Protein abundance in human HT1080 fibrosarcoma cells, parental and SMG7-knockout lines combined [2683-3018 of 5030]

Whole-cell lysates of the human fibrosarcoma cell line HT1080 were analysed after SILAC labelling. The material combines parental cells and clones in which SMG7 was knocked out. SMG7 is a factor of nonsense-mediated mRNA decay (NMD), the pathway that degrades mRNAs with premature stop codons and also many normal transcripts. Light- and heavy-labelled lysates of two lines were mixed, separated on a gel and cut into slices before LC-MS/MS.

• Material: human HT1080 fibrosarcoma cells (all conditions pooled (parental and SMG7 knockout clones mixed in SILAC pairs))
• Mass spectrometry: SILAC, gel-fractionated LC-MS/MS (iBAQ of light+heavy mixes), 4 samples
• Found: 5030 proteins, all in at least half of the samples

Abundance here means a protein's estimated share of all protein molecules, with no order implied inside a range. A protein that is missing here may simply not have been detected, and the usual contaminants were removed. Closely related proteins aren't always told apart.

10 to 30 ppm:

| gene | protein id | description |
| --- | --- | --- |
| AAAS | Q9NRG9 | Aladin |
| AACS | Q86V21 | Acetoacetyl-CoA synthetase |
| AAMDC | Q9H7C9 | Mth938 domain-containing protein |
| AARSD1 | Q9BTE6 | Alanyl-tRNA editing protein Aarsd1 |
| ABT1 | Q9ULW3 | Activator of basal transcription 1 |
| ACACA | Q13085 | Acetyl-CoA carboxylase 1 |
| ACBD6 | Q9BR61 | Acyl-CoA-binding domain-containing protein 6 |
| ACSF2 | Q96CM8 | Medium-chain acyl-CoA ligase ACSF2, mitochondrial |
| ACSS2 | Q9NR19 | Acetyl-coenzyme A synthetase, cytoplasmic |
| ACTL8 | Q9H568 | Actin-like protein 8 |
| ACTR10 | Q9NZ32 | Actin-related protein 10 |
| ADO | Q96SZ5 | 2-aminoethanethiol dioxygenase |
| ADPGK | Q9BRR6 | ADP-dependent glucokinase |
| AHNAK2 | Q8IVF2 | Protein AHNAK2 |
| AK4 | P27144 | Adenylate kinase 4, mitochondrial |
| ALG1 | Q9BT22 | Chitobiosyldiphosphodolichol beta-mannosyltransferase |
| ALG13 | Q9NP73 | UDP-N-acetylglucosamine transferase subunit ALG13 |
| ANAPC7 | Q9UJX3 | Anaphase-promoting complex subunit 7 |
| ANKFY1 | Q9P2R3 | Rabankyrin-5 |
| AP2A2 | O94973 | AP-2 complex subunit alpha-2 |
| APPL1 | Q9UKG1 | DCC-interacting protein 13-alpha |
| ARFGEF2 | Q9Y6D5 | Brefeldin A-inhibited guanine nucleotide-exchange protein 2 |
| ARL2BP | Q9Y2Y0 | ADP-ribosylation factor-like protein 2-binding protein |
| ARL6IP4 | Q66PJ3 | ADP-ribosylation factor-like protein 6-interacting protein 4 |
| ARMC10 | Q8N2F6 | Armadillo repeat-containing protein 10 |
| ARMC9 | Q7Z3E5 | LisH domain-containing protein ARMC9 |
| ARMCX3 | Q9UH62 | Armadillo repeat-containing X-linked protein 3 |
| ASCC2 | Q9H1I8 | Activating signal cointegrator 1 complex subunit 2 |
| ASL | P04424 | Argininosuccinate lyase |
| ASNS | P08243 | Asparagine synthetase [glutamine-hydrolyzing] |
| AURKAIP1 | Q9NWT8 | Small ribosomal subunit protein mS38 |
| B3GLCT | Q6Y288 | Beta-1,3-glucosyltransferase |
| BCKDK | O14874 | Branched-chain alpha-ketoacid dehydrogenase kinase |
| BCL10 | O95999 | B-cell lymphoma/leukemia 10 |
| BCS1L | Q9Y276 | Mitochondrial chaperone BCS1 |
| BDH2 | Q9BUT1 | Dehydrogenase/reductase SDR family member 6 |
| BIN1 | O00499 | Myc box-dependent-interacting protein 1 |
| BLOC1S1 | P78537 | Biogenesis of lysosome-related organelles complex 1 subunit 1 |
| BNIP3L | O60238 | BCL2/adenovirus E1B 19 kDa protein-interacting protein 3-like |
| BORCS7 | Q96B45 | BLOC-1-related complex subunit 7 |
| C1D | Q13901 | Nuclear nucleic acid-binding protein C1D |
| CADM1 | Q9BY67 | Cell adhesion molecule 1 |
| CAP2 | P40123 | Adenylyl cyclase-associated protein 2 |
| CCAR1 | Q8IX12 | Cell division cycle and apoptosis regulator protein 1 |
| CCDC22 | O60826 | Coiled-coil domain-containing protein 22 |
| CCDC43 | Q96MW1 | Coiled-coil domain-containing protein 43 |
| CCS | O14618 | Copper chaperone for superoxide dismutase |
| CD276 | Q5ZPR3 | CD276 antigen |
| CDC26 | Q8NHZ8 | Anaphase-promoting complex subunit CDC26 |
| CDK11B/CDK11A | P21127 | Cyclin-dependent kinase 11B |
| CDK7 | P50613 | Cyclin-dependent kinase 7 |
| CENPV | Q7Z7K6 | Centromere protein V |
| CETN2 | P41208 | Centrin-2 |
| CFAP74 | Q9C0B2 | Cilia- and flagella-associated protein 74 |
| CHAC2 | Q8WUX2 | Glutathione-specific gamma-glutamylcyclotransferase 2 |
| CHCHD4 | Q8N4Q1 | Mitochondrial intermembrane space import and assembly protein 40 |
| CHERP | Q8IWX8 | Calcium homeostasis endoplasmic reticulum protein |
| CHID1 | Q9BWS9 | Chitinase domain-containing protein 1 |
| CHMP4A | Q9BY43 | Charged multivesicular body protein 4a |
| CHTF8 | P0CG13 | Chromosome transmission fidelity protein 8 homolog |
| CNOT1 | A5YKK6 | CCR4-NOT transcription complex subunit 1 |
| CNOT7 | Q9UIV1 | CCR4-NOT transcription complex subunit 7 |
| COG8 | Q96MW5 | Conserved oligomeric Golgi complex subunit 8 |
| COX16 | Q9P0S2 | Cytochrome c oxidase assembly protein COX16 homolog, mitochondrial |
| CPA4 | Q9UI42 | Carboxypeptidase A4 |
| CPSF1 | Q10570 | Cleavage and polyadenylation specificity factor subunit 1 |
| CRIPT | Q9P021 | Cysteine-rich PDZ-binding protein |
| CRYZL1 | O95825 | Quinone oxidoreductase-like protein 1 |
| CSNK1E | P49674 | Casein kinase I isoform epsilon |
| CUL4A | Q13619 | Cullin-4A |
| CWF19L1 | Q69YN2 | CWF19-like protein 1 |
| DCAF7 | P61962 | DDB1- and CUL4-associated factor 7 |
| DCAKD | Q8WVC6 | Dephospho-CoA kinase domain-containing protein |
| DCTPP1 | Q9H773 | dCTP pyrophosphatase 1 |
| DCUN1D5 | Q9BTE7 | DCN1-like protein 5 |
| DDA1 | Q9BW61 | DET1- and DDB1-associated protein 1 |
| DDX24 | Q9GZR7 | ATP-dependent RNA helicase DDX24 |
| DEGS1 | O15121 | Sphingolipid delta(4)-desaturase DES1 |
| DES | P17661 | Desmin |
| DNTTIP2 | Q5QJE6 | Deoxynucleotidyltransferase terminal-interacting protein 2 |
| DOCK7 | Q96N67 | Dedicator of cytokinesis protein 7 |
| DPF2 | Q92785 | Zinc finger protein ubi-d4 |
| DUSP12 | Q9UNI6 | Dual specificity protein phosphatase 12 |
| EMC4 | Q5J8M3 | ER membrane protein complex subunit 4 |
| ENAH | Q8N8S7 | Protein enabled homolog |
| ENG | P17813 | Endoglin |
| EPHA2 | P29317 | Ephrin type-A receptor 2 |
| EPS8L2 | Q9H6S3 | Epidermal growth factor receptor kinase substrate 8-like protein 2 |
| ERAL1 | O75616 | GTPase Era, mitochondrial |
| ERAP1 | Q9NZ08 | Endoplasmic reticulum aminopeptidase 1 |
| ERAP2 | Q6P179 | Endoplasmic reticulum aminopeptidase 2 |
| ERGIC2 | Q96RQ1 | Endoplasmic reticulum-Golgi intermediate compartment protein 2 |
| EXOC1 | Q9NV70 | Exocyst complex component 1 |
| EXOC2 | Q96KP1 | Exocyst complex component 2 |
| EXOC4 | Q96A65 | Exocyst complex component 4 |
| EXOC5 | O00471 | Exocyst complex component 5 |
| EXOC7 | Q9UPT5 | Exocyst complex component 7 |
| EXOSC10 | Q01780 | Exosome complex component 10 |
| FBXL18 | Q96ME1 | F-box/LRR-repeat protein 18 |
| FDX1 | P10109 | Adrenodoxin, mitochondrial |
| FHOD1 | Q9Y613 | FH1/FH2 domain-containing protein 1 |
| FIP1L1 | Q6UN15 | Pre-mRNA 3'-end-processing factor FIP1 |
| FLYWCH2 | Q96CP2 | FLYWCH family member 2 |
| FOCAD | Q5VW36 | Focadhesin |
| FOXK1 | P85037 | Forkhead box protein K1 |
| FRYL | O94915 | Protein furry homolog-like |
| FXN | Q16595 | Frataxin, mitochondrial |
| G6PC3 | Q9BUM1 | Glucose-6-phosphatase 3 |
| GATAD2B | Q8WXI9 | Transcriptional repressor p66-beta |
| GEMIN5 | Q8TEQ6 | Gem-associated protein 5 |
| GEMIN6 | Q8WXD5 | Gem-associated protein 6 |
| GINS2 | Q9Y248 | DNA replication complex GINS protein PSF2 |
| GINS3 | Q9BRX5 | DNA replication complex GINS protein PSF3 |
| GNL1 | P36915 | Guanine nucleotide-binding protein-like 1 |
| GNPAT | O15228 | Dihydroxyacetone phosphate acyltransferase |
| GSK3A | P49840 | Glycogen synthase kinase-3 alpha |
| GSKIP | Q9P0R6 | GSK3B-interacting protein |
| GTF3C5 | Q9Y5Q8 | General transcription factor 3C polypeptide 5 |
| H2AC7 | P20671 | Histone H2A type 1-D |
| HARS2 | P49590 | Histidine--tRNA ligase, mitochondrial |
| HDGFL2 | Q7Z4V5 | Hepatoma-derived growth factor-related protein 2 |
| HIBCH | Q6NVY1 | 3-hydroxyisobutyryl-CoA hydrolase, mitochondrial |
| HIGD1A | Q9Y241 | HIG1 domain family member 1A, mitochondrial |
| HIKESHI | Q53FT3 | Protein Hikeshi |
| HOMER3 | Q9NSC5 | Homer protein homolog 3 |
| HS1BP3 | Q53T59 | HCLS1-binding protein 3 |
| HSD17B11 | Q8NBQ5 | Estradiol 17-beta-dehydrogenase 11 |
| HSDL1 | Q3SXM5 | Inactive hydroxysteroid dehydrogenase-like protein 1 |
| IDE | P14735 | Insulin-degrading enzyme |
| INIP | Q9NRY2 | SOSS complex subunit C |
| IQGAP2 | Q13576 | Ras GTPase-activating-like protein IQGAP2 |
| ISCA1 | Q9BUE6 | Iron-sulfur cluster assembly 1 homolog, mitochondrial |
| ISY1 | Q9ULR0 | Pre-mRNA-splicing factor ISY1 homolog |
| ITGAV | P06756 | Integrin alpha-V |
| IVD | P26440 | Isovaleryl-CoA dehydrogenase, mitochondrial |
| JAGN1 | Q8N5M9 | Protein jagunal homolog 1 |
| KCNAB2 | Q13303 | Voltage-gated potassium channel subunit beta-2 |
| KCTD5 | Q9NXV2 | BTB/POZ domain-containing protein KCTD5 |
| LAMB2 | P55268 | Laminin subunit beta-2 |
| LARP4B | Q92615 | La-related protein 4B |
| LMF2 | Q9BU23 | Lipase maturation factor 2 |
| LRRC40 | Q9H9A6 | Leucine-rich repeat-containing protein 40 |
| MAGEA3 | P43357 | Melanoma-associated antigen 3 |
| MAN2B1 | O00754 | Lysosomal alpha-mannosidase |
| MAP2K4 | P45985 | Dual specificity mitogen-activated protein kinase kinase 4 |
| MAP7D1 | Q3KQU3 | MAP7 domain-containing protein 1 |
| MARCHF5 | Q9NX47 | E3 ubiquitin-protein ligase MARCHF5 |
| MBD3 | O95983 | Methyl-CpG-binding domain protein 3 |
| MCL1 | Q07820 | Induced myeloid leukemia cell differentiation protein Mcl-1 |
| MFF | Q9GZY8 | Mitochondrial fission factor |
| MICAL2 | O94851 | [F-actin]-monooxygenase MICAL2 |
| MPC2 | O95563 | Mitochondrial pyruvate carrier 2 |
| MPHOSPH10 | O00566 | U3 small nucleolar ribonucleoprotein protein MPP10 |
| MPHOSPH6 | Q99547 | M-phase phosphoprotein 6 |
| MRC2 | Q9UBG0 | C-type mannose receptor 2 |
| MRE11 | P49959 | Double-strand break repair protein MRE11 |
| MRM3 | Q9HC36 | rRNA methyltransferase 3, mitochondrial |
| MRPL50 | Q8N5N7 | Large ribosomal subunit protein mL50 |
| MRPS10 | P82664 | Small ribosomal subunit protein uS10m |
| MSH6 | P52701 | DNA mismatch repair protein Msh6 |
| MT-ND5 | P03915 | NADH-ubiquinone oxidoreductase chain 5 |
| MTX1 | Q13505 | Metaxin-1 |
| MYH10 | P35580 | Myosin-10 |
| NAA25 | Q14CX7 | N-alpha-acetyltransferase 25, NatB auxiliary subunit |
| NAT10 | Q9H0A0 | RNA cytidine acetyltransferase |
| NCAPG | Q9BPX3 | Condensin complex subunit 3 |
| NCAPH | Q15003 | Condensin complex subunit 2 |
| NDUFA3 | O95167 | NADH dehydrogenase [ubiquinone] 1 alpha subcomplex subunit 3 |
| NDUFS4 | O43181 | NADH dehydrogenase [ubiquinone] iron-sulfur protein 4, mitochondrial |
| NEDD4L | Q96PU5 | E3 ubiquitin-protein ligase NEDD4-like |
| NELFE | P18615 | Negative elongation factor E |
| NFYB | P25208 | Nuclear transcription factor Y subunit beta |
| NHERF2 | Q15599 | Na(+)/H(+) exchange regulatory cofactor NHE-RF2 |
| NIBAN1 | Q9BZQ8 | Protein Niban 1 |
| NLE1 | Q9NVX2 | Notchless protein homolog 1 |
| NOL3 | O60936 | Nucleolar protein 3 |
| NT5DC1 | Q5TFE4 | 5'-nucleotidase domain-containing protein 1 |
| NUDT2 | P50583 | Bis(5'-nucleosyl)-tetraphosphatase [asymmetrical] |
| NUP107 | P57740 | Nuclear pore complex protein Nup107 |
| NUP133 | Q8WUM0 | Nuclear pore complex protein Nup133 |
| NUP160 | Q12769 | Nuclear pore complex protein Nup160 |
| OPA3 | Q9H6K4 | Optic atrophy 3 protein |
| OPTN | Q96CV9 | Optineurin |
| ORMDL2 | Q53FV1 | ORM1-like protein 2 |
| OSBPL3 | Q9H4L5 | Oxysterol-binding protein-related protein 3 |
| OTUD6B | Q8N6M0 | Deubiquitinase OTUD6B |
| PALM2AKAP2 | Q9Y2D5 | PALM2-AKAP2 fusion protein |
| PARVB | Q9HBI1 | Beta-parvin |
| PDCD2L | Q9BRP1 | Programmed cell death protein 2-like |
| PDS5A | Q29RF7 | Sister chromatid cohesion protein PDS5 homolog A |
| PDZD11 | Q5EBL8 | PDZ domain-containing protein 11 |
| PET117 | Q6UWS5 | Protein PET117 homolog, mitochondrial |
| PEX14 | O75381 | Peroxisomal membrane protein PEX14 |
| PHAX | Q9H814 | Phosphorylated adapter RNA export protein |
| PHLDA3 | Q9Y5J5 | Pleckstrin homology-like domain family A member 3 |
| PI4K2A | Q9BTU6 | Phosphatidylinositol 4-kinase type 2-alpha |
| PIGS | Q96S52 | GPI-anchor transamidase component PIGS |
| PIH1D1 | Q9NWS0 | PIH1 domain-containing protein 1 |
| PIP5K1A | Q99755 | Phosphatidylinositol 4-phosphate 5-kinase type-1 alpha |
| PIR | O00625 | Pirin |
| PLA2G15 | Q8NCC3 | Lysosomal phospholipase A and acyltransferase |
| PLSCR3 | Q9NRY6 | Phospholipid scramblase 3 |
| POGLUT1 | Q8NBL1 | Protein O-glucosyltransferase 1 |
| POGZ | Q7Z3K3 | Pogo transposable element with ZNF domain |
| POLD2 | P49005 | DNA polymerase delta subunit 2 |
| POLR1A | O95602 | DNA-directed RNA polymerase I subunit RPA1 |
| POLR1D | Q9Y2S0 | DNA-directed RNA polymerases I and III subunit RPAC2 |
| POLR1E | Q9GZS1 | DNA-directed RNA polymerase I subunit RPA49 |
| POLR2D | O15514 | DNA-directed RNA polymerase II subunit RPB4 |
| PPIL4 | Q8WUA2 | Peptidyl-prolyl cis-trans isomerase-like 4 |
| PPP1R11 | O60927 | E3 ubiquitin-protein ligase PPP1R11 |
| PPP1R12A | O14974 | Protein phosphatase 1 regulatory subunit 12A |
| PPP2CB | P62714 | Serine/threonine-protein phosphatase 2A catalytic subunit beta isoform |
| PPP3R1 | P63098 | Calcineurin subunit B type 1 |
| PRKCD | Q05655 | Protein kinase C delta type |
| PRKCI | P41743 | Protein kinase C iota type |
| PRPF38A | Q8NAV1 | Pre-mRNA-splicing factor 38A |
| PRPF40A | O75400 | Pre-mRNA-processing factor 40 homolog A |
| PRPSAP2 | O60256 | Phosphoribosyl pyrophosphate synthase-associated protein 2 |
| PSENEN | Q9NZ42 | Gamma-secretase subunit PEN-2 |
| PSMB9 | P28065 | Proteasome subunit beta type-9 |
| PSMG4 | Q5JS54 | Proteasome assembly chaperone 4 |
| PUDP | Q08623 | Pseudouridine-5'-phosphatase |
| PUS7 | Q96PZ0 | Pseudouridylate synthase 7 homolog |
| PWP2 | Q15269 | Periodic tryptophan protein 2 homolog |
| RAB3B | P20337 | Ras-related protein Rab-3B |
| RAB3GAP2 | Q9H2M9 | Rab3 GTPase-activating protein non-catalytic subunit |
| RAB43 | Q86YS6 | Ras-related protein Rab-43 |
| RAB4A | P20338 | Ras-related protein Rab-4A |
| RAD21 | O60216 | Double-strand-break repair protein rad21 homolog |
| RAP1A | P62834 | Ras-related protein Rap-1A |
| RASA1 | P20936 | Ras GTPase-activating protein 1 |
| RB1 | P06400 | Retinoblastoma-associated protein |
| RBM22 | Q9NW64 | Pre-mRNA-splicing factor RBM22 |
| RBM42 | Q9BTD8 | RNA-binding protein 42 |
| RBPMS | Q93062 | RNA-binding protein with multiple splicing |
| RFTN1 | Q14699 | Raftlin |
| RNF126 | Q9BV68 | E3 ubiquitin-protein ligase RNF126 |
| RNF181 | Q9P0P0 | E3 ubiquitin-protein ligase RNF181 |
| RNF185 | Q96GF1 | E3 ubiquitin-protein ligase RNF185 |
| RNF213 | Q63HN8 | E3 ubiquitin-protein ligase RNF213 |
| RPAP3 | Q9H6T3 | RNA polymerase II-associated protein 3 |
| RPP14 | O95059 | Ribonuclease P protein subunit p14 |
| RPP25L | Q8N5L8 | Ribonuclease P protein subunit p25-like protein |
| RRP1 | P56182 | Ribosomal RNA processing protein 1 homolog A |
| RRP1B | Q14684 | Ribosomal RNA processing protein 1 homolog B |
| RRP7A | Q9Y3A4 | Ribosomal RNA-processing protein 7 homolog A |
| SCRN2 | Q96FV2 | Secernin-2 |
| SDF4 | Q9BRK5 | 45 kDa calcium-binding protein |
| SEC11C | Q9BY50 | Signal peptidase complex catalytic subunit SEC11C |
| SEC23IP | Q9Y6Y8 | SEC23-interacting protein |
| SEL1L | Q9UBV2 | Protein sel-1 homolog 1 |
| SELENOK | Q9Y6D0 | Selenoprotein K |
| SERF2 | P84101 | Small EDRK-rich factor 2 |
| SGPL1 | O95470 | Sphingosine-1-phosphate lyase 1 |
| SH3BGRL2 | Q9UJC5 | SH3 domain-binding glutamic acid-rich-like protein 2 |
| SKIC2 | Q15477 | Superkiller complex protein 2 |
| SKIC3 | Q6PGP7 | Superkiller complex protein 3 |
| SMAD3 | P84022 | Mothers against decapentaplegic homolog 3 |
| SMAP1 | Q8IYB5 | Stromal membrane-associated protein 1 |
| SMARCE1 | Q969G3 | SWI/SNF-related matrix-associated actin-dependent regulator of chromatin subfamily E member 1 |
| SMC3 | Q9UQE7 | Structural maintenance of chromosomes protein 3 |
| SMPD1 | P17405 | Sphingomyelin phosphodiesterase |
| SNAP29 | O95721 | Synaptosomal-associated protein 29 |
| SNRNP27 | Q8WVK2 | U4/U6.U5 small nuclear ribonucleoprotein 27 kDa protein |
| SP100 | P23497 | Nuclear autoantigen Sp-100 |
| SPAG9 | O60271 | C-Jun-amino-terminal kinase-interacting protein 4 |
| SPC25 | Q9HBM1 | Kinetochore protein Spc25 |
| SPG21 | Q9NZD8 | Maspardin |
| SRA1 | Q9HD15 | Steroid receptor RNA activator 1 |
| SREK1 | Q8WXA9 | Splicing regulatory glutamine/lysine-rich protein 1 |
| SRPK1 | Q96SB4 | SRSF protein kinase 1 |
| SRRM1 | Q8IYB3 | Serine/arginine repetitive matrix protein 1 |
| SRSF4 | Q08170 | Serine/arginine-rich splicing factor 4 |
| STAT6 | P42226 | Signal transducer and activator of transcription 6 |
| STING1 | Q86WV6 | Stimulator of interferon genes protein |
| STK39 | Q9UEW8 | STE20/SPS1-related proline-alanine-rich protein kinase |
| STRN3 | Q13033 | Striatin-3 |
| STX5 | Q13190 | Syntaxin-5 |
| STX8 | Q9UNK0 | Syntaxin-8 |
| SYMPK | Q92797 | Symplekin |
| TBC1D5 | Q92609 | TBC1 domain family member 5 |
| TBCD | Q9BTW9 | Tubulin-specific chaperone D |
| TBCE | Q15813 | Tubulin-specific chaperone E |
| TCEAL3/TCEAL5 | Q969E4 | Transcription elongation factor A protein-like 3 |
| TES | Q9UGI8 | Testin |
| TFCP2 | Q12800 | Alpha-globin transcription factor CP2 |
| TGOLN2 | O43493 | Trans-Golgi network integral membrane protein 2 |
| THEM6 | Q8WUY1 | Protein THEM6 |
| THG1L | Q9NWX6 | Probable tRNA(His) guanylyltransferase |
| THOC2 | Q8NI27 | THO complex subunit 2 |
| THOC3 | Q96J01 | THO complex subunit 3 |
| TIMM22 | Q9Y584 | Mitochondrial import inner membrane translocase subunit Tim22 |
| TIMM29 | Q9BSF4 | Mitochondrial import inner membrane translocase subunit Tim29 |
| TMEM165 | Q9HC07 | Putative divalent cation/proton antiporter TMEM165 |
| TMEM214 | Q6NUQ4 | Transmembrane protein 214 |
| TNFRSF12A | Q9NP84 | Tumor necrosis factor receptor superfamily member 12A |
| TOMM5 | Q8N4H5 | Mitochondrial import receptor subunit TOM5 homolog |
| TOP2B | Q02880 | DNA topoisomerase 2-beta |
| TOR1B | O14657 | Torsin-1B |
| TRADD | Q15628 | Tumor necrosis factor receptor type 1-associated DEATH domain protein |
| TRAPPC6B | Q86SZ2 | Trafficking protein particle complex subunit 6B |
| TREX1 | Q9NSU2 | Three-prime repair exonuclease 1 |
| TRIM21 | P19474 | E3 ubiquitin-protein ligase TRIM21 |
| TRIM22 | Q8IYM9 | E3 ubiquitin-protein ligase TRIM22 |
| TRIM32 | Q13049 | E3 ubiquitin-protein ligase TRIM32 |
| TRIP12 | Q14669 | E3 ubiquitin-protein ligase TRIP12 |
| TTC19 | Q6DKK2 | Tetratricopeptide repeat protein 19, mitochondrial |
| TXN2 | Q99757 | Thioredoxin, mitochondrial |
| UBXN4 | Q92575 | UBX domain-containing protein 4 |
| UBXN6 | Q9BZV1 | UBX domain-containing protein 6 |
| UQCC2 | Q9BRT2 | Ubiquinol-cytochrome c reductase complex assembly factor 2 |
| UQCC5 | Q8WVI0 | Ubiquinol-cytochrome c reductase complex assembly factor 5 |
| USE1 | Q9NZ43 | Vesicle transport protein USE1 |
| USP15 | Q9Y4E8 | Ubiquitin carboxyl-terminal hydrolase 15 |
| UTP20 | O75691 | Small subunit processome component 20 homolog |
| UTP4 | Q969X6 | U3 small nucleolar RNA-associated protein 4 homolog |
| UTP6 | Q9NYH9 | U3 small nucleolar RNA-associated protein 6 homolog |
| VPS16 | Q9H269 | Vacuolar protein sorting-associated protein 16 homolog |
| VPS33A | Q96AX1 | Vacuolar protein sorting-associated protein 33A |
| VTI1B | Q9UEU0 | Vesicle transport through interaction with t-SNAREs homolog 1B |
| WASH3P/WASH2P/WASH6P/… | C4AMC7 | Putative WAS protein family homolog 3 |
| WBP11 | Q9Y2W2 | WW domain-binding protein 11 |
| WDR4 | P57081 | tRNA (guanine-N(7)-)-methyltransferase non-catalytic subunit WDR4 |
| WDR46 | O15213 | WD repeat-containing protein 46 |
| WDR6 | Q9NNW5 | tRNA (34-2'-O)-methyltransferase regulator WDR6 |
| YAP1 | P46937 | Transcriptional coactivator YAP1 |

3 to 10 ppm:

| gene | accession | name |
| --- | --- | --- |
| CNPY4 | Q8N129 | Protein canopy homolog 4 |
| DECR2 | Q9NUI1 | Peroxisomal 2,4-dienoyl-CoA reductase [(3E)-enoyl-CoA-producing] |
| MOV10 | Q9HCE1 | Helicase MOV-10 |
| MT-ATP8 | P03928 | ATP synthase F(0) complex subunit 8 |
| NELFCD | Q8IXH7 | Negative elongation factor C/D |
| PTPN12 | Q05209 | Tyrosine-protein phosphatase non-receptor type 12 |
| SDHAF2 | Q9NX18 | Succinate dehydrogenase assembly factor 2, mitochondrial |
| TRAPPC2L | Q9UL33 | Trafficking protein particle complex subunit 2-like protein |
| TTC4 | O95801 | Tetratricopeptide repeat protein 4 |